Title: SAOUHSC_02899 (Amidohydro-rel domain-containing protein) in Staphylococcus aureus [Q2FV40]

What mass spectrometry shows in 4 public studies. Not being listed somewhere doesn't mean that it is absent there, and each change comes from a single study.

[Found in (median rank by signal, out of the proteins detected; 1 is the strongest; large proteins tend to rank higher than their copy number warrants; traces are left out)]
- cultured cells: #990 of 1600 (3 studies, 750 to 1100)

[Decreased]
- Staphylococcus aureus USA300 JE2 strains grown in Mueller-Hinton broth | monensin-resistant mutant 2 vs susceptible parent strain | 3.3× (n=2)
- Staphylococcus aureus USA300 JE2 strains grown in Mueller-Hinton broth | monensin-resistant mutant 4 vs susceptible parent strain | 3.3× (n=2)